VC_1507 (Phospho-2-dehydro-3-deoxyheptonate aldolase) in Vibrio cholerae

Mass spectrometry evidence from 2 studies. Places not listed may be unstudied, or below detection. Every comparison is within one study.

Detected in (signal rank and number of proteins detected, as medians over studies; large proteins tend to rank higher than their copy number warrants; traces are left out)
* cultured cells; rank 540 of 2200 (1 study)

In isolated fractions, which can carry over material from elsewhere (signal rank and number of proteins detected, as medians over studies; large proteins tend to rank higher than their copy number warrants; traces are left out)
* cultured cells, membranes; rank 400 of 1700 (1 study)

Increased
* Vibrio cholerae cells | luxO and hapR double knockout vs luxO knockout | 1.4x (n=4)

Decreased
* Vibrio cholerae cells | rpoN knockout vs wild type | 1.4x (n=4)
* Vibrio cholerae cells | luxO knockout vs wild type | 1.4x (n=4)
* Vibrio cholerae N16961 cells | hapR complemented vs parent strain | 1.3x (n=4)